Danio rerio arrb2b Arrb2b protein [Q7T2D2]

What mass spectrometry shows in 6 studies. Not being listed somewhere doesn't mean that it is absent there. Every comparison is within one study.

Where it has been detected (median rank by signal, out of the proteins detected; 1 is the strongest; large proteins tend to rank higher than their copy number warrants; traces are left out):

eye; no. 260 of 560 (1 study)
embryo; no. 1800 of 7700 (1 study)
liver; no. 1500 of 5200 (1 study)
endothelial cells; no. 1100 of 2000 (1 study)
atrium; no. 1900 of 5300 (1 study)
ventricle; no. 2100 of 5000 (1 study)
larval trunk; no. 3100 of 5700 (1 study)